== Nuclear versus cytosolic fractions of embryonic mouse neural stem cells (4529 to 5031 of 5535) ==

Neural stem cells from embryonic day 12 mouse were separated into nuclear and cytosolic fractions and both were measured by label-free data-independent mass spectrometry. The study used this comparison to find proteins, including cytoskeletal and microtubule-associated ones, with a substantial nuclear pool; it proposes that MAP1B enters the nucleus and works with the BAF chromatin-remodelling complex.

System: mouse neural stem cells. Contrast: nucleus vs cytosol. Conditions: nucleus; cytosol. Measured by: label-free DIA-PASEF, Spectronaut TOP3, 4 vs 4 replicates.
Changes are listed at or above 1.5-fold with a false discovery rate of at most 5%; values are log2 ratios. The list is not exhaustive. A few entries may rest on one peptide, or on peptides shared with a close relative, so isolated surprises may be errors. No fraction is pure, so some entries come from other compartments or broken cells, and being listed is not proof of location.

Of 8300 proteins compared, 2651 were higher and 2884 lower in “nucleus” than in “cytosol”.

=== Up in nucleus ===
* Atp2b2; +1.0
* Dhx15; +1.0
* Net1; +1.0
* Cdh13; +1.0
* Snrnp27; +1.0
* Nup188; +1.0
* Cwc15; +1.0
* Rprd1b; +1.0
* Scn5a; +1.0
* Selenok; +1.0
* Snrpb; +1.0
* Nell2; +1.0
* Bcl2l11; +1.0
* Sptan1; +1.0
* Kras; +1.0
* Plekho1; +1.0
* Mmtag2; +1.0
* Abt1; +1.0
* Ndufa8; +1.0
* Cox4i1; +1.0
* Baz2a; +1.0
* Znf689; +1.0
* Sipa1l1; +1.0
* Ext2; +1.0
* Ctbp1; +1.0
* Pars2; +1.0
* Iap; +1.0
* Sema6d; +1.0
* Cnnm3; +1.0
* Rcc1l; +1.0
* Notch1; +1.0
* Polr2a; +1.0
* Ergic2; +1.0
* Mcu; +1.0
* Eme1; +1.0
* Ap2s1; +1.0
* Stmp1; +1.0
* Polr2b; +1.0
* Rpl38; +1.0
* Slc38a2; +1.0
* Kin; +1.0
* Rcn2; +1.0
* Dpp6; +1.0
* Fzd2; +1.0
* Tomm70; +1.0
* Dcc; +1.0
* Man1b1; +1.0
* Wac; +0.9
* Dapk1; +0.9
* Srsf1; +0.9
* Mrpl34; +0.9
* Mrps5; +0.9
* Ndufaf6; +0.9
* Taf7; +0.9
* Cct4; +0.9
* Nol11; +0.9
* Polr2e; +0.9
* Comtd1; +0.9
* Znf207; +0.9
* Uqcc5; +0.9
* Ptdss1; +0.9
* Bub3; +0.9
* Pcbp2; +0.9
* Sco1; +0.9
* Cct7; +0.9
* Ghitm; +0.9
* Ppp1r15b; +0.9
* Fut9; +0.9
* Exog; +0.9
* Mlycd; +0.9
* Mtnd4l; +0.9
* Smim15; +0.9
* Gng5; +0.9
* Mrps2; +0.9
* Pdia4; +0.9
* Mterf3; +0.9
* Chp1; +0.9
* Ptpru; +0.9
* Tmed10; +0.9
* Plod1; +0.9
* Zyg11a; +0.9
* Cnp; +0.9
* Ndufa1; +0.9
* Dgke; +0.9
* Scrib; +0.9
* Ppic; +0.9
* Snap23; +0.9
* Ebna1bp2; +0.9
* Pcdh18; +0.9
* Slc31a1; +0.9
* Manf; +0.9
* Ints11; +0.9
* Notch2; +0.9
* Srrm4; +0.9
* Rab35; +0.9
* Mtrf1; +0.9
* Ap2m1; +0.9
* Myorg; +0.9
* Dmrta2; +0.9
* Mrpl58; +0.9
* Slc25a1; +0.9
* Nkap; +0.9
* Brix1; +0.9
* Fam20b; +0.9
* Snip1; +0.9
* Mthfd2l; +0.9
* Ercc2; +0.9
* Foxg1; +0.9
* Daam1; +0.9
* P3h1; +0.9
* Tmed3; +0.9
* Yipf5; +0.9
* Adgrl1; +0.9
* Med30; +0.9
* Dock4; +0.9
* Sar1a; +0.9
* Rala; +0.9
* Dcun1d3; +0.9
* Pex11b; +0.9
* Atxn7; +0.9
* Snapc1; +0.9
* Pole3; +0.9
* Mtres1; +0.9
* Arnt2; +0.9
* Rdh13; +0.9
* Fhod3; +0.9
* Paqr3; +0.9
* Med10; +0.9
* Bach1; +0.9
* L1cam; +0.9
* Add1; +0.9
* Timm21; +0.9
* Znf771; +0.9
* Zbtb1; +0.9
* Diaph2; +0.9
* Rint1; +0.9
* Mef2d; +0.9
* Ildr2; +0.9
* Polr2g; +0.9
* Supt5h; +0.9
* Mgst3; +0.9
* Etfdh; +0.9
* Pak5; +0.9
* Slc5a3; +0.9
* Afg3l1; +0.9
* Ptpn21; +0.9
* Pole2; +0.9
* Synj2bp; +0.9
* Gnaz; +0.9
* Psen1; +0.9
* Actr5; +0.9
* Usp30; +0.9
* Setbp1; +0.9
* Ppfibp1; +0.9
* Aida; +0.9
* Fam171a2; +0.9
* Ecm1; +0.9
* Panx1; +0.9
* Efnb3; +0.9
* Mus81; +0.9
* Ergic1; +0.9
* Ech1; +0.9
* Polr2l; +0.9
* Zfp2; +0.9
* Ap5b1; +0.9
* Nphp4; +0.9
* Mrps34; +0.9
* Rbsn; +0.9
* Cmtm6; +0.9
* Med25; +0.9
* Sema4d; +0.9
* Slc7a1; +0.9
* Slc4a7; +0.9
* Fastkd2; +0.9
* Slc8a2; +0.9
* Syncrip; +0.9
* Mfge8; +0.9
* Foxk1; +0.9
* Prkg2; +0.9
* Ddr1; +0.9
* Arhgap42; +0.9
* Cdk17; +0.9
* Pard3; +0.9
* Foxo6; +0.8
* Maob; +0.8
* Cenpb; +0.8
* Ppie; +0.8
* Zbtb45; +0.8
* Ccdc51; +0.8
* Rap1a; +0.8
* Tenm2; +0.8
* Uqcc1; +0.8
* Rspry1; +0.8
* Pnpt1; +0.8
* Mrpl51; +0.8
* Cd276; +0.8
* Xirp2; +0.8
* Polrmt; +0.8
* Slc25a12; +0.8
* Marchf6; +0.8
* Ctnnd2; +0.8
* Hsdl2; +0.8
* Cd44; +0.8
* Znf316; +0.8
* Ppp1r12c; +0.8
* Ruvbl1; +0.8
* Tbrg1; +0.8
* Steep1; +0.8
* Mrpl4; +0.8
* Lrrc4b; +0.8
* Ccnb1; +0.8
* Mtpap; +0.8
* Trir; +0.8
* Srp54; +0.8
* Zc3h12c; +0.8
* Mbd4; +0.8
* Trim28; +0.8
* Itm2b; +0.8
* Hnrnpll; +0.8
* Plppr3; +0.8
* Sox4; +0.8
* Rfc1; +0.8
* Snrpc; +0.8
* Robo1; +0.8
* Pcid2; +0.8
* Yipf6; +0.8
* Sema3a; +0.8
* Dcbld2; +0.8
* Rab33b; +0.8
* Tmem127; +0.8
* Dennd1a; +0.8
* Ccm2; +0.8
* Flywch1; +0.8
* Pip4p1; +0.8
* Marchf5; +0.8
* Znf76; +0.8
* Ubox5; +0.8
* Cox15; +0.8
* Timm29; +0.8
* Yars2; +0.8
* Plp2; +0.8
* Cdkn2aipnl; +0.8
* Tmem165; +0.8
* Taf9b; +0.8
* Tmcc1; +0.8
* Mrpl2; +0.8
* Fbxo45; +0.8
* Mtrf1l; +0.8
* Zbtb18; +0.8
* Cox4i2; +0.8
* Gnai2; +0.8
* Pdgfrb; +0.8

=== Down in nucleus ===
* Ap1g2; -1.1
* Lrrfip1; -1.1
* Dync1i2; -1.1
* Fxr2; -1.1
* Prkd2; -1.1
* Bloc1s4; -1.1
* Ccdc92; -1.1
* Hdlbp; -1.1
* Kbtbd11; -1.1
* Trappc9; -1.1
* Wdr45; -1.1
* Arhgap35; -1.1
* Prkar2b; -1.1
* Uap1l1; -1.1
* Dym; -1.1
* Srp9; -1.1
* Mical3; -1.1
* Caprin1; -1.1
* Phactr4; -1.1
* Cul5; -1.1
* Rptor; -1.1
* Map1b; -1.1
* Fth1; -1.1
* Arfgef2; -1.1
* Rgp1; -1.1
* Arhgef2; -1.1
* Agap3; -1.1
* Pold3; -1.1
* Gcn1; -1.1
* Sox9; -1.1
* Oxr1; -1.1
* Dnajc7; -1.1
* Sarm1; -1.1
* Nek6; -1.1
* Pyroxd1; -1.1
* Wwox; -1.1
* Stat4; -1.1
* Ftl1; -1.1
* Rimklb; -1.1
* Erc1; -1.1
* Btg1; -1.1
* Tab1; -1.1
* Fam193b; -1.1
* Rps27l; -1.1
* Mex3d; -1.1
* Alg13; -1.1
* Vps37b; -1.1
* Naa20; -1.1
* Mlh1; -1.1
* Ccnl2; -1.1
* Gga3; -1.1
* Ten1; -1.1
* Comt; -1.1
* Prxl2b; -1.1
* Mif4gd; -1.1
* Bsdc1; -1.1
* Ccdc9; -1.1
* Dnajb1; -1.1
* Prkacb; -1.1
* Fam98b; -1.1
* Cnot11; -1.1
* Araf; -1.1
* Eea1; -1.1
* Ddb1; -1.1
* Sos1; -1.1
* Lpp; -1.1
* Mapk8ip2; -1.1
* Mcm7; -1.1
* Bltp1; -1.1
* Trip10; -1.1
* Nf1; -1.1
* Nek4; -1.1
* Klhdc10; -1.1
* Vps37c; -1.1
* Stk24; -1.1
* Cmtr2; -1.1
* Tax1bp1; -1.1
* Lrrc47; -1.1
* Pan3; -1.1
* Zfyve1; -1.1
* Hapln1; -1.1
* Cul7; -1.1
* Wipf2; -1.1
* Tdrd3; -1.1
* Cwf19l1; -1.1
* Kif13a; -1.1
* Fnbp1; -1.1
* Kgd4; -1.1
* Snap25; -1.1
* Haus7; -1.1
* Spc25; -1.1
* Synrg; -1.1
* Nog; -1.1
* Magee1; -1.1
* Itfg2; -1.1
* Wdr11; -1.1
* Brk1; -1.1
* Naa25; -1.1
* Kif3a; -1.1
* Gtf2e1; -1.1
* Sec24a; -1.1
* Snapin; -1.1
* Pdk1; -1.1
* Lrrfip2; -1.1
* Cops5; -1.1
* Ptk2; -1.1
* Dnase2; -1.1
* Pop7; -1.1
* Sumo3; -1.1
* Vcl; -1.0
* Pklr; -1.0
* Cops7a; -1.0
* Xpo4; -1.0
* Bod1; -1.0
* Camsap1; -1.0
* Tnrc6c; -1.0
* Ppa2; -1.0
* Wdr81; -1.0
* Donson; -1.0
* Rpl23a; -1.0
* Pcif1; -1.0
* Mvb12b; -1.0
* Chlsn; -1.0
* Mbnl3; -1.0
* Tmem163; -1.0
* Exoc6; -1.0
* Rnf187; -1.0
* Ndufs4; -1.0
* Ddx19a; -1.0
* Purb; -1.0
* Wasf1; -1.0
* Cuta; -1.0
* Pum1; -1.0
* Q9D7E4, UPF0449 protein C19orf25 homolog; -1.0
* Ncaph; -1.0
* Pex5; -1.0
* Snap91; -1.0
* Vma22; -1.0
* Cry1; -1.0
* Sap30; -1.0
* Angel2; -1.0
* Tpp2; -1.0
* Mtmr2; -1.0
* Ago2; -1.0
* Ilvbl; -1.0
* Pcna; -1.0
* Rmnd5a; -1.0
* Ell; -1.0
* Ttll4; -1.0
* Plcd1; -1.0
* Pacs2; -1.0
* Eya3; -1.0
* Rgl2; -1.0
* Irs2; -1.0
* Katnal1; -1.0
* Ncapd2; -1.0
* Hexim2; -1.0
* Cdk2; -1.0
* Exoc8; -1.0
* Luc7l2; -1.0
* Arhgap12; -1.0
* Sphk2; -1.0
* Myl6b; -1.0
* Hapstr1; -1.0
* Riok1; -1.0
* Rab3gap2; -1.0
* Pold2; -1.0
* Ctif; -1.0
* Kif14; -1.0
* Gigyf2; -1.0
* Brap; -1.0
* Cops3; -1.0
* Nedd8; -1.0
* Chuk; -1.0
* Gpatch2l; -1.0
* Abcf1; -1.0
* Mmadhc; -1.0
* Prkce; -1.0
* Rab3gap1; -1.0
* Fam136a; -1.0
* Klhl25; -1.0
* Lrrc40; -1.0
* Zmiz2; -1.0
* Spats2l; -1.0
* Hook1; -1.0
* Gsk3a; -1.0
* Zmynd19; -1.0
* Rab14; -1.0
* Stxbp6; -1.0
* Tnrc6a; -1.0
* Kalrn; -1.0
* Znf593; -1.0
* Drap1; -1.0
* Echdc1; -1.0
* Irf3; -1.0
* Sumo2; -1.0
* Anxa2; -1.0
* Wdr37; -1.0
* Pold1; -1.0
* Cnot10; -1.0
* Amz2; -1.0
* Gga2; -1.0
* Ubxn2b; -1.0
* Mzt1; -1.0
* Rad51d; -0.9
* Arhgap32; -0.9
* Mmrn1; -0.9
* Mlf2; -0.9
* Ip6k1; -0.9
* Ckap2l; -0.9
* Snx4; -0.9
* Mtm1; -0.9
* Naa38; -0.9
* Pik3r4; -0.9
* Bbs7; -0.9
* Atr; -0.9
* Lrch2; -0.9
* Smc4; -0.9
* Mthfs; -0.9
* Oxnad1; -0.9
* Rps6ka6; -0.9
* Pfkp; -0.9
* Myo6; -0.9
* Osbpl2; -0.9
* Exoc7; -0.9
* Rpl22l1; -0.9
* Rpap3; -0.9
* Prim1; -0.9
* Senp5; -0.9
* Vasp; -0.9
* Mapk8ip1; -0.9
* Rc3h1; -0.9
* Mtmr6; -0.9
* Tmod3; -0.9
* Sh3bgrl2; -0.9
* Snx24; -0.9
* Osbpl1a; -0.9
* Cnot2; -0.9
* Tedc2; -0.9
* Brsk1; -0.9
* Map3k20; -0.9
* Dffa; -0.9
* Limd2; -0.9
* Q8VCE4, Uncharacterized protein C9orf40 homolog; -0.9
* Naa16; -0.9
* Tubgcp5; -0.9
* Dynlt1; -0.9
* Pms2; -0.9
* Cmip; -0.9
* Pih1d1; -0.9
* Appl2; -0.9